## CAND1 – Cullin-associated NEDD8-dissociated protein 1 in Equus caballus [A0A9L0TIB6]

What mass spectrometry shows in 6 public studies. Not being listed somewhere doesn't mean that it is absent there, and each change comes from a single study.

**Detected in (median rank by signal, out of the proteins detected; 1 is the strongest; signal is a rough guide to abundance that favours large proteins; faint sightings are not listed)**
- seminal plasma	rank 100 of 550 (1 study)
- myofibroblasts	rank 260 of 3200 (1 study)
- deep digital flexor tendon	rank 610 of 3900 (1 study)
- superficial digital flexor tendon	rank 720 of 4600 (1 study)
- common digital extensor tendon	rank 690 of 3800 (1 study)
- right atrium	rank 860 of 4800 (1 study)
- articular cartilage	rank 820 of 3000 (1 study)
- right ventricle	rank 1000 of 4600 (1 study)
- left atrium	rank 1100 of 4500 (1 study)
- left ventricle	rank 1100 of 4500 (1 study)
- endometrium	rank 900 of 2000 (1 study)